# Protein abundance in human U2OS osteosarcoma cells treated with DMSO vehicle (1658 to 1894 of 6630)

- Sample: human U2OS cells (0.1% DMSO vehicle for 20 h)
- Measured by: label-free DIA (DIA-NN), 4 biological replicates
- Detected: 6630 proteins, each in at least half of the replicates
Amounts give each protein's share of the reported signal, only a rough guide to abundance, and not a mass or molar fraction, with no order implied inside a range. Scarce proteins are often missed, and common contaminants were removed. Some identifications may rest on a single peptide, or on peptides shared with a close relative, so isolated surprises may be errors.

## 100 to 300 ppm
Protein AAR2 homolog (AAR2); Arf-GAP domain and FG repeat-containing protein 1 (AGFG1); Aflatoxin B1 aldehyde reductase member 2 (AKR7A2); AP-2 complex subunit sigma (AP2S1); MICOS complex subunit MIC27 (APOOL); Rho guanine nucleotide exchange factor 2 (ARHGEF2); E3 ubiquitin-protein ligase ARIH1 (ARIH1); cAMP-regulated phosphoprotein 19 (ARPP19); Atlastin-3 (ATL3); Histone-arginine methyltransferase CARM1 (CARM1); Caveolae-associated protein 2 (CAVIN2); Chromobox protein homolog 5 (CBX5); Centrosomal protein 43 (CEP43); Mitochondrial disaggregase (CLPB); UMP-CMP kinase (CMPK1); Copine-1 (CPNE1).
Serine/threonine-protein phosphatase CPPED1 (CPPED1); Cleavage stimulation factor subunit 1 (CSTF1); C-terminal-binding protein 1 (CTBP1); Catenin beta-1 (CTNNB1); Cullin-3 (CUL3); Spliceosome-associated protein CWC15 homolog (CWC15); DnaJ homolog subfamily C member 2 (DNAJC2); Aspartyl aminopeptidase (DNPEP); Cytoplasmic dynein 1 light intermediate chain 2 (DYNC1LI2); Eukaryotic translation initiation factor 1A, X-chromosomal (EIF1AX); Band 4.1-like protein 3 (EPB41L3); Peptidyl-prolyl cis-trans isomerase FKBP8 (FKBP8); 1,4-alpha-glucan-branching enzyme (GBE1); GRIP1-associated protein 1 (GRIPAP1); Transcription initiation factor IIA subunit 2 (GTF2A2); Histone deacetylase 2 (HDAC2).
HCLS1-binding protein 3 (HS1BP3); Phospholysine phosphohistidine inorganic pyrophosphate phosphatase (LHPP); MACF1; Dolichyl-diphosphooligosaccharide--protein glycosyltransferase subunit MAGT1 (MAGT1); Mitogen-activated protein kinase 3 (MAPK3); Microsomal glutathione S-transferase 2 (MGST2); Large ribosomal subunit protein uL11m (MRPL11); Large ribosomal subunit protein uL16m (MRPL16); Small ribosomal subunit protein mS22 (MRPS22); Unconventional myosin-Ib (MYO1B); Nuclear factor NF-kappa-B p100 subunit (NFKB2); Protein Niban 2 (NIBAN2); Magnesium transporter NIPA1 (NIPA1); Serine/threonine-protein kinase OSR1 (OXSR1); PALM2-AKAP2 fusion protein (PALM2AKAP2); Protein PIMREG (PIMREG).
5'-3' exonuclease PLD3 (PLD3); Pleiotropic regulator 1 (PLRG1); Purine nucleoside phosphorylase (PNP); DNA-directed RNA polymerase II subunit RPB2 (POLR2B); Protein phosphatase 1 regulatory subunit 21 (PPP1R21); Polyglutamine-binding protein 1 (PQBP1); cAMP-dependent protein kinase type II-alpha regulatory subunit (PRKAR2A); Protein kinase C alpha type (PRKCA); Pre-mRNA-processing factor 6 (PRPF6); KH domain-containing RNA-binding protein QKI (QKI); Geranylgeranyl transferase type-2 subunit beta (RABGGTB); Reticulocalbin-2 (RCN2); Transcription factor p65 (RELA); Splicing factor 3A subunit 2 (SF3A2); SH3 and PX domain-containing protein 2B (SH3PXD2B); Tricarboxylate transport protein, mitochondrial (SLC25A1).
U2 small nuclear ribonucleoprotein B'' (SNRPB2); Sorting nexin-2 (SNX2); Stomatin (STOM); Very-long-chain enoyl-CoA reductase (TECR); Thy-1 membrane glycoprotein (THY1); Calcium load-activated calcium channel (TMCO1); Transmembrane protein 205 (TMEM205); Target of Myb1 membrane trafficking protein (TOM1); Tumor protein D52 (TPD52); Tripeptidyl-peptidase 1 (TPP1); Translocating chain-associated membrane protein 1 (TRAM1); Pre-rRNA-processing protein TSR1 homolog (TSR1); Thiosulfate sulfurtransferase (TST); Ubiquitin-protein ligase E3A (UBE3A); Ubiquitin-like domain-containing CTD phosphatase 1 (UBLCP1); UBX domain-containing protein 1 (UBXN1).
Transcriptional coactivator YAP1 (YAP1); Zinc finger CCCH domain-containing protein 14 (ZC3H14); Zinc finger CCCH-type antiviral protein 1 (ZC3HAV1); Zinc finger CCHC domain-containing protein 8 (ZCCHC8); DBIRD complex subunit ZNF326 (ZNF326); Protein ZNRD2 (ZNRD2).

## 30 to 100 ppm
Acetyl-CoA carboxylase 1 (ACACA); Peroxisomal acyl-coenzyme A oxidase 1 (ACOX1); Ankyrin repeat domain-containing protein 54 (ANKRD54); ADP-ribosylation factor 6 (ARF6); Rho guanine nucleotide exchange factor 1 (ARHGEF1); Armadillo repeat-containing protein 10 (ARMC10); Activating signal cointegrator 1 complex subunit 1 (ASCC1); Tether containing UBX domain for GLUT4 (ASPSCR1); Atlastin-2 (ATL2); ATPase inhibitor, mitochondrial (ATP5IF1); Renin receptor (ATP6AP2); BAG family molecular chaperone regulator 3 (BAG3); BRCA2 and CDKN1A-interacting protein (BCCIP); Vesicle transport protein SEC20 (BNIP1); 3'(2'),5'-bisphosphate nucleotidase 1 (BPNT1); Uncharacterized protein C11orf98 (C11orf98); Calcium/calmodulin-dependent protein kinase type II subunit gamma (CAMK2G); Coiled-coil domain-containing protein 124 (CCDC124); CD81 antigen (CD81); Charged multivesicular body protein 1b (CHMP1B); Charged multivesicular body protein 5 (CHMP5); Charged multivesicular body protein 6 (CHMP6); Chromatin accessibility complex protein 1 (CHRAC1); Cold-inducible RNA-binding protein (CIRBP); Cyclin-dependent kinases regulatory subunit 2 (CKS2); Putative lipid scramblase CLPTM1 (CLPTM1); Clustered mitochondria protein homolog (CLUH); Conserved oligomeric Golgi complex subunit 7 (COG7); COMM domain-containing protein 8 (COMMD8); Cytochrome c oxidase assembly protein COX20, mitochondrial (COX20).
Copine-3 (CPNE3); Cysteine-rich protein 2 (CRIP2); Cullin-4A (CUL4A); Cullin-4B (CUL4B); m7GpppX diphosphatase (DCPS); D-dopachrome decarboxylase (DDT); Probable ATP-dependent RNA helicase DDX23 (DDX23); ATP-dependent RNA helicase DDX39A (DDX39A); Disks large-associated protein 5 (DLGAP5); DnaJ homolog subfamily C member 10 (DNAJC10); Mitochondrial import inner membrane translocase subunit TIM14 (DNAJC19); Dystonin (DST); Eukaryotic translation elongation factor 1 epsilon-1 (EEF1E1); Translation initiation factor eIF2B subunit delta (EIF2B4); Erlin-2 (ERLIN2); Oxaloacetate tautomerase FAHD2A, mitochondrial (FAHD2A); Protein FAM50A (FAM50A); Peptidyl-prolyl cis-trans isomerase FKBP9 (FKBP9); Transcriptional repressor p66-beta (GATAD2B); Golgi-specific brefeldin A-resistance guanine nucleotide exchange factor 1 (GBF1); Gem-associated protein 5 (GEMIN5); Vitamin K-dependent gamma-carboxylase (GGCX); Ganglioside GM2 activator (GM2A); Golgi reassembly-stacking protein 2 (GORASP2); Phospholipid hydroperoxide glutathione peroxidase GPX4 (GPX4); Gasdermin-D (GSDMD); General transcription factor IIF subunit 2 (GTF2F2); Gametocyte-specific factor 1 (GTSF1); Hyaluronan and proteoglycan link protein 1 (HAPLN1); Histidine--tRNA ligase, cytoplasmic (HARS1).
HBS1-like protein (HBS1L); Histone deacetylase 1 (HDAC1); Hexokinase-2 (HK2); Heme oxygenase 2 (HMOX2); Hydroxysteroid dehydrogenase-like protein 2 (HSDL2); Interleukin-1 receptor-associated kinase 1 (IRAK1); Integrin alpha-2 (ITGA2); Protein IWS1 homolog (IWS1); Kinesin-like protein KIF15 (KIF15); Kinesin-like protein KIF2A (KIF2A); Galectin-3 (LGALS3); Leucine-rich repeat flightless-interacting protein 1 (LRRFIP1); Leucine zipper protein 1 (LUZP1); Lysophospholipase-like protein 1 (LYPLAL1); Melanoma-associated antigen C1 (MAGEC1); Dual specificity mitogen-activated protein kinase kinase 3 (MAP2K3); Large ribosomal subunit protein mL50 (MRPL50); Small ribosomal subunit protein uS17m (MRPS17); Large ribosomal subunit protein mL66 (MRPS18A); Metallothionein-2 (MT2A); S-methyl-5'-thioadenosine phosphorylase (MTAP); N-alpha-acetyltransferase 50 (NAA50); Bifunctional heparan sulfate N-deacetylase/N-sulfotransferase 1 (NDST1); NADH dehydrogenase [ubiquinone] 1 alpha subcomplex subunit 2 (NDUFA2); NADH dehydrogenase [ubiquinone] iron-sulfur protein 3, mitochondrial (NDUFS3); NHL repeat-containing protein 2 (NHLRC2); Nucleolar protein 58 (NOP58); Nardilysin (NRDC); Nucleobindin-1 (NUCB1); Kinetochore protein Nuf2 (NUF2).
Serine/threonine-protein kinase PAK 1 (PAK1); Pyruvate carboxylase, mitochondrial (PC); Astrocytic phosphoprotein PEA-15 (PEA15); Prefoldin subunit 4 (PFDN4); Polyhomeotic-like protein 3 (PHC3); Pleckstrin homology-like domain family B member 2 (PHLDB2); GPI-anchor transamidase component PIGT (PIGT); Presequence protease, mitochondrial (PITRM1); 1-phosphatidylinositol 4,5-bisphosphate phosphodiesterase gamma-1 (PLCG1); Phosphomannomutase 2 (PMM2); Protein O-glucosyltransferase 3 (POGLUT3); DNA polymerase epsilon subunit 3 (POLE3); Protein phosphatase 1 regulatory subunit 7 (PPP1R7); Guanine nucleotide-exchange factor SEC12 (PREB); Prolyl endopeptidase (PREP); 26S proteasome non-ATPase regulatory subunit 5 (PSMD5); Inactive tyrosine-protein kinase 7 (PTK7); Transcriptional regulator protein Pur-beta (PURB); Pseudouridylate synthase 7 homolog (PUS7); Pyrroline-5-carboxylate reductase 3 (PYCR3); Ras-related protein Rab-13 (RAB13); UV excision repair protein RAD23 homolog A (RAD23A); RNA-binding protein 26 (RBM26); Receptor expression-enhancing protein 5 (REEP5); Replication protein A 14 kDa subunit (RPA3); Deoxynucleoside triphosphate triphosphohydrolase SAMHD1 (SAMHD1); Histone deacetylase complex subunit SAP130 (SAP130); U4/U6.U5 tri-snRNP-associated protein 1 (SART1); Secretory carrier-associated membrane protein 3 (SCAMP3); Stromal cell-derived factor 2-like protein 1 (SDF2L1).
Endophilin-B2 (SH3GLB2); Solute carrier family 12 member 7 (SLC12A7); Equilibrative nucleoside transporter 1 (SLC29A1); SWI/SNF-related matrix-associated actin-dependent regulator of chromatin subfamily B member 1 (SMARCB1); Sorting nexin-1 (SNX1); Sorting nexin-5 (SNX5); Kinetochore protein Spc24 (SPC24); Sequestosome-1 (SQSTM1); Translocon-associated protein subunit gamma (SSR3); Signal transducer and activator of transcription 3 (STAT3); Stromal interaction molecule 1 (STIM1); Striatin-interacting protein 1 (STRIP1); Symplekin (SYMPK); Synaptopodin (SYNPO); Tubulin-specific chaperone C (TBCC); Mitochondrial import inner membrane translocase subunit TIM44 (TIMM44); Toll-interacting protein (TOLLIP); Tripeptidyl-peptidase 2 (TPP2); Tumor susceptibility gene 101 protein (TSG101); Translin-associated protein X (TSNAX); Tubulin--tyrosine ligase-like protein 12 (TTLL12); Tubulin alpha-8 chain (TUBA8); Ubiquitin-associated protein 2 (UBAP2); Ubiquitin conjugation factor E4 B (UBE4B); Ubiquitin carboxyl-terminal hydrolase isozyme L3 (UCHL3); Cytochrome b-c1 complex subunit 9 (UQCR10); Ubiquitin carboxyl-terminal hydrolase 16 (USP16); Ubiquitin carboxyl-terminal hydrolase 24 (USP24); Ubiquitin carboxyl-terminal hydrolase 39 (USP39); Vesicle-associated membrane protein 7 (VAMP7).
Zinc finger protein-like 1 (ZFPL1).